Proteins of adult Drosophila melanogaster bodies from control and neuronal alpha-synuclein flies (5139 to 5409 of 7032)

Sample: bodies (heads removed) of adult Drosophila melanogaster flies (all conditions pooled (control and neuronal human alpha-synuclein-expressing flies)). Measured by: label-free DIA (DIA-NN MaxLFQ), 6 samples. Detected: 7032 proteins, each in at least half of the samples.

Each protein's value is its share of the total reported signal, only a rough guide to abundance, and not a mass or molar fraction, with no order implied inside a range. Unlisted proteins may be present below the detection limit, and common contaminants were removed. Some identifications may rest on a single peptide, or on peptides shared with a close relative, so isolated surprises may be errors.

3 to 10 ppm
Gene,Name
4E-T,Eukaryotic translation initiation factor 4E transporter
AC,GH08173p
Ack,Activated Cdc42 kinase Ack
Adgf-A2,Adenosine deaminase
Alsin2,Putative RNA-binding protein Alsin2
Ankle2,Ankyrin repeat and LEM domain-containing protein 2 homolog
anne,Cation-transporting ATPase
anon-WO0118547.264,RH14937p
anon-WO0172774.58,LD47970p
Atg5,Autophagy protein 5
Atu,Another transcription unit protein
aub,Protein aubergine
bbg,"Big bang, isoform C"
BcDNA:LD24586,Ribosome biogenesis regulatory protein
BcDNA:RE03722,"Small VCP interacting protein, isoform A"
BcDNA:RE68569,RE68569p
beta4GalT7,"Beta-1,4-galactosyltransferase 7"
brun,Protein brunelleschi
BRWD3,BRWD3
Bx42,Puff-specific protein Bx42
C1GalTA,Glycoprotein-N-acetylgalactosamine 3-beta-galactosyltransferase 1
Cals,Calsyntenin-1
CCY,Coiled-Coils Y
cdc14,Protein-tyrosine-phosphatase
CG1090,Probable sodium/potassium/calcium exchanger CG1090
CG11837,Probable dimethyladenosine transferase
CG12084,Protein zer-1 homolog
CG1218,Histone PARylation factor 1-like
CG12982,AT08232p
CG13191,LYR motif-containing protein 2
CG13886,LD06737p1
CG14398,IP21282p
CG15197,LP13185p
CG18633,FI03229p
CG1961,apyrase
CG30493;CG30496;l(2)08492,RE73310p
CG31149,"Uncharacterized protein, isoform E"
CG3224,Zinc finger protein 593 homolog
CG32590,BLOC-1-related complex subunit 8 homolog
CG3568,ADP-ribosylarginine hydrolase CG3568
CG3884,SD23764p
cg4266,"Insulator su(Hw) mRNA adaptor, isoform B"
CG5181,SOSS complex subunit B homolog
CG6110,FI19905p1
CG6316,LD47413p
CG6482,Peptide deformylase
CG6836,Organic solute transporter alpha-like protein
CG7741,CWF19-like protein 1 homolog
CG8202,VPS35 endosomal protein sorting factor-like
CG9588,26S proteasome non-ATPase regulatory subunit 9
CheB42c,Chemosensory protein B 42c
chr3L_16559870_16560394.0,Ubiquinol-cytochrome c reductase 6.4 kDa subunit-like
ChT,High-affinity choline transporter 1
Cpsf160,Cleavage and polyadenylation specificity factor subunit 1
Cpsf5,Cleavage and polyadenylation specificity factor subunit 5
Cpsf73,Cleavage and polyadenylation specificity factor 73
CrebB,Cyclic AMP response element-binding protein B
crp,Activator protein 4
CT17296,GH15286p
CT26802,Elongation of very long chain fatty acids protein
CT41336,"Uncharacterized protein, isoform B"
Ctns,Cystinosin
CycK,"Cyclin K, isoform A"
CYLD,"Cylindromatosis, isoform D"
Cyp4g15,Cytochrome P450 4g15
Dab,Protein disabled
Dmc1,"Uncharacterized protein, isoform A"
Dmel\CG10352,Uncharacterized protein
Dmel\CG10465,RE57120p
Dmel\CG10581,IP06402p
Dmel\CG10804,Transporter
Dmel\CG1092,RE36666p
Dmel\CG10920,CG10920-PA
Dmel\CG11327,AT06841p1
Dmel\CG1143,"Uncharacterized protein, isoform A"
Dmel\CG11815,Complex I-9kD
Dmel\CG11964,LD41978p
Dmel\CG13252,VWFC domain-containing protein
Dmel\CG13442,FI20425p1
Dmel\CG13623,"Iron-sulfur cluster assembly 2 homolog, mitochondrial"
Dmel\CG13698,GH19567p
Dmel\CG13891,IP07763p
Dmel\CG1407,Palmitoyltransferase
Dmel\CG14606,"Uncharacterized protein, isoform C"
Dmel\CG14651,DHC_N2 domain-containing protein
Dmel\CG15279,Transporter
Dmel\CG15547,NDK domain-containing protein
Dmel\CG15715,Zinc finger protein 706
Dmel\CG15784,IP13321p
Dmel\CG1582,Putative ATP-dependent RNA helicase DHX57
Dmel\CG17032,RE41485p
Dmel\CG17230,GH24095p
Dmel\CG18596,LP02352p
Dmel\CG18748,"Uncharacterized protein, isoform C"
Dmel\CG2608,LD19544p
Dmel\CG3008,Serine/threonine-protein kinase RIO3
Dmel\CG30495,NADP-retinol dehydrogenase
Dmel\CG3163,LD24355p
Dmel\CG32017,FI18814p1
Dmel\CG32147,RE07960p
Dmel\CG32706,Activator of basal transcription 1
Dmel\CG33116,FI05338p
Dmel\CG33635,Vesicle transport protein
Dmel\CG33700,FI17835p1
Dmel\CG34188,HDC06561
Dmel\CG34284,HDC14388
Dmel\CG3511,peptidylprolyl isomerase
Dmel\CG3746,GEO07911p1
Dmel\CG43093,Uncharacterized protein
Dmel\CG43273,"Uncharacterized protein, isoform A"
Dmel\CG43322,J domain-containing protein
Dmel\CG4839,cGMP-dependent protein kinase
Dmel\CG5122,Carn_acyltransf domain-containing protein
Dmel\CG5541,RE23381p
Dmel\CG5556,"Uncharacterized protein, isoform A"
Dmel\CG5726,RE28271p
Dmel\CG5921,"Uncharacterized protein, isoform D"
Dmel\CG6337,RE20049p
Dmel\CG6340,GH25653p
Dmel\CG6937,RRM domain-containing protein
Dmel\CG7059,Phosphoglycerate mutase
Dmel\CG7300,"Uncharacterized protein, isoform B"
Dmel\CG7488,"GTPase Era, mitochondrial"
Dmel\CG7536,LD30826p
Dmel\CG7582,lysoplasmalogenase
Dmel\CG8064,GH01043p
Dmel\CG8245,FI18173p1
Dmel\CG8311,Dolichol kinase
Dmel\CG9135,CG9135 protein
Dmel\CG9300,Nucleolar protein 11
Dmel\CG9596,tRNA (adenine(58)-N(1))-methyltransferase non-catalytic subunit TRM6
Dmel\CG9624,FI01135p
Dmel\CG9861,FI19406p1
Dme_CG9270,Uncharacterized protein
Dph1,2-(3-amino-3-carboxypropyl)histidine synthase
Dpm3,Dolichol-phosphate mannosyltransferase subunit 3
drongo,"Drongo, isoform F"
drpr,Protein draper
DS02252.3,GCP_N_terminal domain-containing protein
DSCR3,Vacuolar protein sorting-associated protein 26C
E(bx),Nucleosome-remodeling factor subunit NURF301
E2f2,Transcription factor E2F2
ed,"Echinoid, isoform A"
EG:8D8.3,EG:8D8.3 protein
eIF4E7,eIF-4F 25 kDa subunit
EMC5,Membrane magnesium transporter
fab1,Putative 1-phosphatidylinositol 3-phosphate 5-kinase
Fem-1,Protein fem-1 homolog B
firl,Short-chain dehydrogenase/reductase 3
Flad1,FAD synthase
FucTA,Glycoprotein 3-alpha-L-fucosyltransferase A
fws,Conserved oligomeric Golgi complex subunit 5
G6p,FI19814p1
GatA,"Glutamyl-tRNA(Gln) amidotransferase subunit A, mitochondrial"
Gem3,RNA helicase
GM130,Golgi matrix protein 130 kD
Golgin84,Golgin-84
Grik,"Grik, isoform C"
GstD7,Glutathione S-transferase D7
gw,Protein Gawky
holn1,CD2 antigen cytoplasmic tail-binding protein 2 homolog
how,Protein held out wings
Hsepi,Heparosan-N-sulfate-glucuronate 5-epimerase
hyx,Hyrax
IntS1,Integrator complex subunit 1
Itgbn,Integrin beta-nu
JTBR,DJTB-like protein
Kdm5,Lysine-specific demethylase 5
klar,"Klarsicht, isoform E"
l(1)G0020,RNA cytidine acetyltransferase
l(2)41Ab,"Lethal (2) 41Ab, isoform A"
l(2)k05819,"Lethal (2) k05819, isoform A"
loqs,Protein Loquacious
Mad,Protein mothers against dpp
Mau2,MAU2 chromatid cohesion factor homolog
mdlc,CG4973 protein
meep,Meep
Membrin,Probable Golgi SNAP receptor complex member 2
MFS15,Putative inorganic phosphate cotransporter
mim,"Missing-in-metastasis, isoform F"
Mst77F,Histone-like protein 18C
mthl9,Probable G-protein coupled receptor Mth-like 9
mtTFB2,"Dimethyladenosine transferase 2, mitochondrial"
Mur29B,Mucin related 29B
Naa35,"N-alpha-acetyltransferase 35, NatC auxiliary subunit homolog"
Naam,nicotinamidase
Nab2,Zinc finger CCCH domain-containing protein 14
Nasp,Nuclear autoantigenic sperm protein homolog
nej,Histone acetyltransferase
Nelf-E,Negative elongation factor E
Nep5,"Neprilysin 5, isoform D"
Nepl10,Neprilysin-like 10
NEST:bs06h05,AT06885p
NEST:bs25d10,TPR_REGION domain-containing protein
Nhe3,Sodium/hydrogen exchanger
NimC1,"Nimrod C1, isoform B"
Nipped-A,Transcription-associated protein 1
nolo,"No long nerve cord, isoform C"
nonA-l,Protein no-on-transient A
Ns2,Nucleolar GTP-binding protein 2
Ntl,Transporter
Nup62,Nuclear pore glycoprotein p62
Obp57c,General odorant-binding protein 57c
p38a,Mitogen-activated protein kinase p38a
Patronin,Patronin
PCNA,Proliferating cell nuclear antigen
Pex1,Peroxin-1
Pex5,Peroxisomal targeting signal 1 receptor
Pi3K59F,Phosphatidylinositol 3-kinase catalytic subunit type 3
PIG-F,Phosphatidylinositol glycan anchor biosynthesis class F
pigs,GAS2-like protein pickled eggs
pita,Zinc finger protein pita
Pkc53E,"Protein kinase C, brain isozyme"
Pkd2,MIP30126p
Plekhm1,Pleckstrin homology and RUN domain containing M1
Polr1G,GM15303p
Prosalpha4T2,Proteasome subunit alpha type-7-1B
Prp5,RNA helicase
Ptp10D,Tyrosine-protein phosphatase 10D
put,Serine/threonine-protein kinase receptor
pyd,"Polychaetoid, isoform O"
qvr,UPAR/Ly6 domain-containing protein qvr
Rab19,Ras-related protein Rab-43
Rabex-5,Rabaptin-5-associated exchange factor for Rab5
RabX6,"RabX6, isoform B"
Raf,Raf homolog serine/threonine-protein kinase Raf
Ran-like,GTP-binding nuclear protein Ran-like
Rcd5,GH01794p
Rdl,Gamma-aminobutyric acid receptor subunit beta
rdog,LD17001p
RhoGAP19D,"Rho GTPase activating protein at 19D, isoform D"
Rint1,RINT1-like protein
RIOK1,Serine/threonine-protein kinase RIO1
RNaseZ,"Ribonuclease Z, mitochondrial"
Rok,Rho-associated protein kinase
Rs1,RNA helicase
Rtc1,Probable RNA 3'-terminal phosphate cyclase-like protein
scat,Vacuolar protein sorting-associated protein 54
Sec20,IP18173p
Sf3a2,Splicing factor 3A subunit 2
Sf3b6,Splicing factor 3B subunit 6
sit,Elongation of very long chain fatty acids protein
Sk2,sphingosine kinase
Smr,"Smrter, isoform G"
Sp212,Serine-peptidase 212
SP55,GH19262p
spoon,RE73736p
Sps2,"Selenide, water dikinase 2"
ssp3,LD01527p
Sugb,"Sugar baby, isoform C"
Taf2,Transcription initiation factor TFIID subunit 2
Taf5,Transcription initiation factor TFIID subunit 5
Taf6,Transcription initiation factor TFIID subunit 6
tank,IP13216p
tapas,"Tapas, isoform B"
Tbh,Tyramine beta-hydroxylase
Tdc1,FI02861p
Tengl1,MIP05340p
Tes,Testin
tHMG2,"Testis-enriched HMG-box-containing protein 2, isoform B"
TMPK,Thymidylate kinase
Tob,"Transducer of ERBB2, isoform A"
tra2,Transformer-2 sex-determining protein
Ube3a,HECT-type E3 ubiquitin transferase
Ugt37A3,UDP-glycosyltransferase family 37 member A3
Vha100-3,V-type proton ATPase subunit a
Vmat,GH10249p
Vps39,Vacuolar protein sorting-associated protein 39 homolog
Wdr92,IP21091p
xmas,Protein xmas
Ziz,"Zizimin, isoform K"